== Peroxiredoxin-1 (Prdx1), Mus musculus (entries 1 to 231 of 694) ==

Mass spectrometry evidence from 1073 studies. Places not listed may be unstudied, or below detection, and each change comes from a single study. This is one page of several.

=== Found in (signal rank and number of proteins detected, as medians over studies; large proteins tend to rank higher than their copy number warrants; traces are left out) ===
bone marrow-derived macrophages (Mus musculus with Mycobacterium avium) [rank 2 of 2100 (1 study)]
cultured microglia [rank 7 of 7000 (1 study)]
mini-oocytes [rank 7 of 6000 (1 study)]
morula [rank 6 of 2400 (4 studies, 4 to 29)]
splenic red pulp macrophages [rank 9 of 6400 (1 study)]
bone marrow-derived macrophages [rank 7 of 3600 (13 studies, middle half 5 to 24)]
late 2-cell embryo [rank 9 of 5200 (2 studies, 5 to 13)]
alveolar macrophages [rank 8 of 4000 (1 study)]
late 1-cell embryo [rank 10 of 5200 (2 studies, 6 to 13)]
germinal vesicle oocytes [rank 8 of 3800 (2 studies, 8 to 9)]
immortalized bone marrow-derived macrophages [rank 10 of 4400 (5 studies, 5 to 14)]
metaphase II oocytes [rank 7 of 1600 (1 study)]
macrophages [rank 13 of 5500 (2 studies, 11 to 15)]
pluripotent stem cells [rank 15 of 7000 (1 study)]
4-cell embryo [rank 8 of 1700 (4 studies, 5 to 22)]
reprogrammed hepatocytes [rank 12 of 3800 (1 study)]
full-grown oocytes [rank 11 of 3200 (2 studies, 6 to 16)]
spermatogonia [rank 16 of 5900 (2 studies, 9 to 22)]
8-cell embryo [rank 9 of 1900 (4 studies, 5 to 25)]
RAW264.7 cells (Mus musculus with Streptococcus suis) [rank 11 of 2800 (1 study)]
2-cell embryo [rank 9 of 1800 (2 studies, 6 to 12)]
bone marrow-derived dendritic cells (Mus musculus with Murine coronavirus) [rank 11 of 2600 (1 study)]
spermatocytes [rank 19 of 7000 (1 study)]
BMA3.1A7 cells [rank 17 of 5500 (1 study)]
CGR8 cells [rank 18 of 6000 (1 study)]
1-cell embryo [rank 10 of 2000 (2 studies, 7 to 14)]
pancreatic epithelial cells [rank 18 of 5400 (1 study)]
immortalized macrophages [rank 15 of 3400 (2 studies, 8 to 22)]
IMG microglial cells [rank 24 of 7700 (2 studies, 13 to 34)]
oocytes [rank 12 of 2000 (9 studies, middle half 7 to 18)]
cancer-associated fibroblasts [rank 20 of 5500 (1 study)]
BV-2 cells [rank 21 of 6000 (5 studies, 4 to 210)]
MII oocytes [rank 17 of 3800 (4 studies, 4 to 49)]
hepatoma cells [rank 26 of 8600 (1 study)]
Hoxb8-derived macrophages [rank 21 of 5100 (2 studies, 13 to 29)]
oocytes and preimplantation embryos [rank 15 of 2600 (1 study)]
Hepa 1-6 cells [rank 23 of 6100 (2 studies, 15 to 31)]
AML12 cells [rank 19 of 4100 (3 studies, 10 to 27)]
gonadal adipose tissue [rank 24 of 6400 (1 study)]
intestinal juice [rank 6 of 360 (1 study)]
blastocyst [rank 21 of 4200 (5 studies, 14 to 53)]
proximal colon [rank 26 of 5900 (1 study)]
RAW264.7 cells [rank 21 of 3800 (6 studies, 12 to 52)]
gonadal white adipocytes [rank 32 of 7600 (1 study)]
ovary [rank 30 of 6900 (2 studies, 26 to 35)]
preosteoclasts [rank 28 of 5600 (1 study)]
C2C12 cells [rank 30 of 6100 (2 studies, 18 to 41)]
liver sinusoidal endothelial cells [rank 31 of 6500 (1 study)]
small intestine [rank 28 of 5200 (3 studies, 16 to 460)]
embryonic stem cells [rank 28 of 4900 (26 studies, middle half 22 to 35)]
MutuDC cells [rank 33 of 6400 (1 study)]
intestinal organoids [rank 28 of 4600 (3 studies, 20 to 47)]
thymus [rank 37 of 7800 (3 studies, 31 to 100)]
gastruloids [rank 30 of 5000 (1 study)]
B16 cells [rank 32 of 5600 (1 study)]
kidney (Mus musculus with Mouse kidney parvovirus) [rank 20 of 2100 (1 study)]
distal colon [rank 34 of 6000 (1 study)]
neocortex [rank 32 of 5100 (1 study)]
visceral adipose tissue [rank 36 of 6300 (2 studies, 19 to 52)]
KPK cells [rank 27 of 3700 (1 study)]
bone marrow-derived dendritic cells [rank 24 of 2900 (2 studies, 21 to 27)]
pancreatic cancer organoids [rank 32 of 5100 (1 study)]
peritoneal macrophages [rank 38 of 6800 (1 study)]
activated splenocytes [rank 34 of 5000 (1 study)]
large intestine [rank 41 of 7300 (1 study)]
jejunum [rank 34 of 4500 (4 studies, 17 to 120)]
kidney glomerulus [rank 47 of 8800 (1 study)]
bEnd.3 cells [rank 37 of 5300 (2 studies, 31 to 43)]
LM3 cells [rank 39 of 5800 (1 study)]
CLU177 cells [rank 33 of 4100 (1 study)]
intestine [rank 40 of 6000 (4 studies, 11 to 120)]
activated B cells [rank 46 of 7800 (2 studies, 43 to 49)]
GT1-7 cells [rank 32 of 3700 (1 study)]
renal proximal tubule cells [rank 24 of 2000 (1 study)]
subcutaneous white adipose tissue [rank 42 of 6100 (3 studies, 25 to 64)]
small intestine epithelium [rank 36 of 4200 (2 studies, 31 to 40)]
Paneth cells [rank 37 of 4600 (1 study)]
pericytes [rank 39 of 5000 (1 study)]
somites [rank 48 of 7500 (1 study)]
liver [rank 37 of 4300 (99 studies, middle half 24 to 78)]
testis [rank 40 of 4800 (10 studies, middle half 33 to 54)]
anterior presomitic mesoderm [rank 50 of 7500 (1 study)]
ileum [rank 23 of 1600 (3 studies, 23 to 85)]
NIH-3T3 cells [rank 38 of 4300 (9 studies, middle half 19 to 49)]
Paneth cells (Mus musculus with Salmonella enterica) [rank 40 of 4600 (1 study)]
posterior presomitic mesoderm [rank 51 of 7400 (1 study)]
subcutaneous adipose tissue [rank 47 of 6200 (2 studies, 31 to 63)]
kidney tubules [rank 46 of 6100 (2 studies, 42 to 51)]
stomach [rank 53 of 7700 (3 studies, 51 to 62)]
muscle stem cells [rank 46 of 5900 (2 studies, 38 to 55)]
cortical projection neurons [rank 23 of 1400 (1 study)]
glomerulus [rank 40 of 4200 (5 studies, 20 to 140)]
glomeruli [rank 61 of 9700 (1 study)]
MEF cells [rank 45 of 5100 (1 study)]
embryo [rank 46 of 5400 (2 studies, 24 to 69)]
mammary tumor cells [rank 34 of 2800 (2 studies, 28 to 39)]
ileum (Mus musculus with Schistosoma mansoni) [rank 21 of 1100 (1 study)]
spinal cord macrophages [rank 59 of 8400 (1 study)]
retinal progenitor cells [rank 45 of 4700 (1 study)]
neuroblastoma tumor [rank 60 of 8200 (2 studies, 47 to 73)]
colonic mucus [rank 26 of 1500 (1 study)]
kidney [rank 46 of 4600 (29 studies, middle half 31 to 88)]
cortico-hippocampal neurons [rank 42 of 3800 (1 study)]
embryonic fibroblasts [rank 48 of 4800 (26 studies, middle half 40 to 70)]
type II pneumocytes [rank 28 of 1600 (1 study)]
bone marrow pro/pre-B cells [rank 46 of 4200 (1 study)]
small cell lung cancer cells [rank 54 of 5700 (1 study)]
paw skin [rank 60 of 6900 (2 studies, 57 to 62)]
pulmonary artery smooth muscle cells [rank 34 of 2200 (1 study)]
iKras PDAC cells [rank 52 of 5100 (1 study)]
N9 microglia [rank 58 of 6300 (1 study)]
primary hepatocytes [rank 52 of 4900 (2 studies, 10 to 93)]
tenocytes [rank 58 of 6200 (1 study)]
spinal cord neural stem cells [rank 54 of 5400 (1 study)]
colon (Mus musculus with Citrobacter rodentium) [rank 51 of 4700 (1 study)]
round spermatids [rank 58 of 6100 (2 studies, 43 to 74)]
spinal cord stem cell cultures [rank 53 of 4900 (1 study)]
pancreatic cancer cells [rank 64 of 7100 (1 study)]
splenic marginal zone B cells [rank 54 of 4900 (1 study)]
EpH4 cells [rank 33 of 1800 (1 study)]
spleen [rank 61 of 6100 (13 studies, middle half 47 to 99)]
marginal zone B cells [rank 55 of 4900 (1 study)]
C2C12 myotubes [rank 48 of 3700 (4 studies, 21 to 300)]
head [rank 60 of 5800 (1 study)]
MPC3 cells [rank 40 of 2500 (1 study)]
microglia [rank 60 of 5600 (10 studies, middle half 46 to 82)]
prostate [rank 46 of 3100 (2 studies, 40 to 51)]
lung adenocarcinoma cells [rank 62 of 5500 (1 study)]
pancreatic beta cells [rank 44 of 2700 (2 studies, 26 to 61)]
cortical astrocytes [rank 52 of 3900 (2 studies, 34 to 71)]
colon [rank 50 of 3300 (12 studies, middle half 41 to 73)]
granulosa cells [rank 49 of 3200 (1 study)]
calvarial osteoblasts [rank 61 of 4800 (1 study)]
astrocytes [rank 73 of 6800 (2 studies, 28 to 120)]
cardiac outflow tract [rank 70 of 6200 (1 study)]
Renca cells [rank 27 of 920 (1 study)]
MH22a cells [rank 71 of 6300 (1 study)]
sciatic nerve [rank 66 of 5500 (6 studies, 56 to 250)]
spleen T cells [rank 52 of 3300 (1 study)]
NCU10K cells [rank 54 of 3600 (1 study)]
epididymal white adipose tissue [rank 63 of 4800 (5 studies, 46 to 200)]
γδT17 cells [rank 71 of 6100 (1 study)]
skin fibroblasts [rank 67 of 5400 (1 study)]
natural killer cells [rank 63 of 4600 (2 studies, 38 to 88)]
cortical cultures (Mus musculus with Human alphaherpesvirus 1) [rank 60 of 4100 (1 study)]
cytotoxic T cells [rank 76 of 6600 (5 studies, 42 to 100)]
lung fibroblasts [rank 79 of 7100 (1 study)]
preMegE bone marrow progenitors [rank 61 of 4200 (1 study)]
Pfa1 cells [rank 60 of 4100 (1 study)]
cecum [rank 62 of 4200 (1 study)]
abscess interface (Mus musculus with Staphylococcus aureus) [rank 45 of 2200 (1 study)]
intestinal epithelial cells [rank 82 of 7300 (1 study)]
pre-B cells [rank 53 of 3000 (2 studies, 40 to 66)]
hippocampal neurons [rank 84 of 7300 (2 studies, 19 to 150)]
ML-1 cells [rank 83 of 7000 (1 study)]
lung tumor-derived cells [rank 43 of 1800 (1 study)]
neural progenitor cells [rank 50 of 2400 (3 studies, 19 to 99)]
preCFU-E bone marrow progenitors [rank 69 of 4400 (1 study)]
Pfa1 embryonic fibroblasts [rank 46 of 1900 (1 study)]
ear dermis [rank 47 of 2000 (1 study)]
cochlea [rank 38 of 1300 (1 study)]
J774A.1 cells [rank 60 of 3200 (2 studies, 14 to 110)]
cortical thymic epithelial cells [rank 59 of 2900 (1 study)]
T-cell blasts [rank 70 of 4100 (1 study)]
muscle-tendon junction [rank 64 of 3400 (1 study)]
mast cells [rank 89 of 6600 (1 study)]
brain endothelial cells [rank 61 of 3100 (7 studies, 50 to 120)]
glomerular endothelial cells [rank 70 of 4000 (1 study)]
bone marrow monocytes [rank 71 of 4100 (1 study)]
suprachiasmatic nucleus [rank 43 of 1500 (1 study)]
spleen B cells [rank 86 of 5900 (2 studies, 73 to 98)]
colon crypt stem cells [rank 45 of 1600 (1 study)]
CD4+ T cells [rank 88 of 6100 (9 studies, middle half 71 to 110)]
adipose tissue [rank 92 of 6500 (1 study)]
peripheral nerve [rank 62 of 2900 (1 study)]
peritoneal exudate cells [rank 79 of 4700 (1 study)]
cortical cultures [rank 60 of 2700 (2 studies, 51 to 70)]
rectus femoris muscle [rank 61 of 2700 (1 study)]
Neuro-2a cells [rank 86 of 5200 (4 studies, 77 to 120)]
seminal vesicle [rank 28 of 560 (1 study)]
pancreatic islets [rank 88 of 5500 (7 studies, 33 to 250)]
gastric epithelial cells [rank 79 of 4400 (1 study)]
peritoneal mast cells [rank 82 of 4700 (1 study)]
frontal cortex [rank 78 of 4200 (3 studies, 55 to 210)]
intestinal crypts [rank 74 of 3800 (2 studies, 70 to 79)]
circle of Willis [rank 77 of 4000 (1 study)]
nucleus pulposus [rank 80 of 4300 (1 study)]
embryonic cerebral cortex [rank 97 of 6200 (2 studies, 55 to 140)]
osteoclasts [rank 75 of 3400 (1 study)]
cortical GFP-negative cells [rank 80 of 3900 (2 studies, 72 to 89)]
lung [rank 92 of 5000 (22 studies, middle half 45 to 140)]
Ba/F3 cells [rank 91 of 4900 (3 studies, 54 to 100)]
tail tendon [rank 63 of 2300 (1 study)]
liver-recruited macrophages [rank 89 of 4600 (1 study)]
forearm bone [rank 100 of 6400 (1 study)]
kidney cortex [rank 57 of 1800 (1 study)]
activated T cells [rank 65 of 2300 (1 study)]
CD8+ T cells [rank 110 of 6500 (15 studies, middle half 67 to 150)]
middle cerebral artery [rank 45 of 1100 (1 study)]
back skin dermis [rank 60 of 1900 (1 study)]
colon epithelial cells [rank 95 of 4700 (5 studies, 48 to 210)]
lung tumor [rank 99 of 5000 (2 studies, 89 to 110)]
skin [rank 72 of 2600 (4 studies, 51 to 190)]
back skin [rank 85 of 3600 (1 study)]
aorta [rank 74 of 2800 (6 studies, 51 to 97)]
T cells [rank 100 of 5100 (4 studies, 51 to 230)]
calvaria [rank 96 of 4600 (1 study)]
lineage-negative bone marrow cells [rank 91 of 4000 (1 study)]
bloodstream-form parasites (Trypanosoma brucei brucei with Mus musculus) [rank 100 of 5300 (1 study)]
femur [rank 88 of 3700 (2 studies, 70 to 110)]
naive CD8+ T cells [rank 100 of 4700 (2 studies, 61 to 140)]
skeletal muscle endothelial cells [rank 42 of 810 (1 study)]
colon absorptive progenitor cells [rank 60 of 1600 (1 study)]
Y1 cells [rank 87 of 3400 (1 study)]
podocytes [rank 110 of 5500 (2 studies, 97 to 130)]
pelvis [rank 120 of 6100 (1 study)]
TtT/GF cells [rank 67 of 2000 (1 study)]
liver endothelial cells [rank 98 of 4100 (1 study)]
C2C12 myoblasts [rank 64 of 1700 (1 study)]
AML cells [rank 120 of 5600 (1 study)]
fetal liver HSPCs [rank 96 of 3800 (1 study)]
primary myoblasts [rank 110 of 5000 (2 studies, 65 to 160)]
B cells [rank 120 of 6000 (3 studies, 76 to 140)]
forebrain [rank 110 of 4700 (2 studies, 52 to 160)]
RIL-175 cells [rank 69 of 1900 (1 study)]
CT26 cells [rank 73 of 2100 (1 study)]
lens fiber cells [rank 77 of 2300 (1 study)]
splenic CD4+ T cells [rank 67 of 1700 (1 study)]
B16-F10 cells [rank 140 of 7400 (1 study)]
lung endothelial cells [rank 49 of 900 (1 study)]
blood progenitor cells [rank 150 of 8300 (1 study)]